== LPC 0:0_18:1 ==

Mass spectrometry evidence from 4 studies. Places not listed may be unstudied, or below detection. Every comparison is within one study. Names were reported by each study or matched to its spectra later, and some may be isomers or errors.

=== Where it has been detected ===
- blood plasma (Homo sapiens)	2 studies
- U2OS cells (Homo sapiens)	1 study
- blood plasma (Mus musculus)	1 study